## LPE P-18:1

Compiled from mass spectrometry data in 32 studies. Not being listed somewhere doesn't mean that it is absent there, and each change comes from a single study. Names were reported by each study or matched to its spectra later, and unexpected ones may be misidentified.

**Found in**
- blood plasma (Mus musculus)	5 studies
- blood plasma (Homo sapiens)	4 studies
- blood serum (Homo sapiens)	3 studies
- blood serum (Canis lupus familiaris)	2 studies
- cerebrum (Mus musculus)	2 studies
- right ventricle (Ovis aries)	2 studies
- breast milk (Homo sapiens)	1 study
- subcutaneous adipose tissue (Homo sapiens)	1 study
- visceral adipose tissue (Homo sapiens)	1 study
- monocytes (Homo sapiens)	1 study
- temporal cortex (Brodmann area 38) (Homo sapiens)	1 study
- HT-1080 cells (Homo sapiens)	1 study
- induced pluripotent stem cells (Mus musculus)	1 study
- embryonic stem cells (Mus musculus)	1 study
- cecal contents (Mus musculus)	1 study
- heart (Mus musculus)	1 study
- feces (Mus musculus)	1 study
- entorhinal cortex (Mus musculus)	1 study
- primary visual cortex (Mus musculus)	1 study
- heart ventricle (Mus musculus)	1 study
- spinal cord (Mus musculus)	1 study
- brain (Rattus norvegicus)	1 study
- optic chiasm (Xenopus laevis)	1 study
- optic tectum (Xenopus laevis)	1 study

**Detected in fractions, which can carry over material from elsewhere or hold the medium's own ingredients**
- frontal cortex, extracellular vesicles (Homo sapiens)	2 studies
- breast milk, fat fraction (Homo sapiens)	1 study
- breast milk, skim fraction (Homo sapiens)	1 study
- skeletal muscle, mitochondria (Homo sapiens)	1 study
- kidney cortex, mitochondria (Rattus norvegicus)	1 study

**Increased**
- alkylglycerol diet vs standard chow, in dilated cardiomyopathy, in blood plasma of 26-week-old female mice: 1.8x (n=7)
- alkylglycerol diet vs standard chow, in non-transgenic mice, in blood plasma of 26-week-old female mice: 1.9x (n=11)
- 30 h after C. difficile challenge vs before challenge, in cecal content of cefoperazone-treated adult C57BL/6 mice: 11x (n=7)

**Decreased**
- gallstone disease with Liver-Gallbladder Damp-Heat syndrome vs healthy, in serum of adult humans with gallstone disease vs serum of adult humans: 2.1x (n=28)
- infarct region 3 h after ischemia/reperfusion vs sham control, in left ventricle heart tissue of mice: 1.8x (n=6)
- caPI3K transgene (homozygous) vs non-transgenic, females, in ventricles of approximately 20-week-old female FVB/N mice: 1.7x (n=12)